## Macaca mulatta TMOD3 (Tropomodulin-3)

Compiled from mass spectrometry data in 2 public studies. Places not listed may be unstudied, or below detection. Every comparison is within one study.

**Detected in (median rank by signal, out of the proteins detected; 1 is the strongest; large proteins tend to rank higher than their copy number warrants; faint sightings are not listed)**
  lung  no. 660 of 6200 (1 study)
  cecum  no. 760 of 6500 (1 study)
  spleen  no. 940 of 6400 (1 study)
  stomach  no. 990 of 6600 (1 study)
  thymus  no. 1100 of 6800 (1 study)
  skin of back  no. 1000 of 5300 (1 study)
  kidney  no. 1200 of 5900 (1 study)
  pancreas  no. 1100 of 5300 (1 study)
  ileocecum  no. 1200 of 5300 (1 study)
  duodenum  no. 1300 of 5900 (1 study)
  femoral vein  no. 1000 of 3300 (1 study)
  fallopian tube  no. 1400 of 6400 (1 study)
  thyroid gland  no. 1400 of 5000 (1 study)
  ovary  no. 1300 of 4400 (1 study)
  uterus  no. 1500 of 4800 (1 study)
  aortic arch  no. 1600 of 4800 (1 study)
  adrenal gland  no. 2200 of 7100 (1 study)
  pituitary gland  no. 2400 of 7200 (1 study)
  carotid artery  no. 1900 of 4500 (1 study)
  facial skin  no. 1700 of 3400 (1 study)
  liver  no. 2200 of 4900 (1 study)
  femoral artery  no. 1800 of 3500 (1 study)
  hypothalamus  no. 3700 of 6100 (1 study)

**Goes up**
  albumin-depleted amniotic fluid from pregnant rhesus macaques; gestation day 110 vs day 85: 1.7× (n=7)